== C-X9-C motif containing 4 (CMC4) in Chlorocebus sabaeus [A0A0D9R2J7] ==

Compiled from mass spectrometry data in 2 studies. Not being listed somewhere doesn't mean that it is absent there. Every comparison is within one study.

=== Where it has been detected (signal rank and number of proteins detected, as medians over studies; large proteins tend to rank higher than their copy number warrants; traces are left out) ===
* Vero E6 cells (Chlorocebus sabaeus with Severe acute respiratory syndrome coronavirus 2)  #2600 of 6100 (1 study)
* Vero E6 cells  #2700 of 6100 (1 study)
* COS-7 cells  #5300 of 7900 (1 study)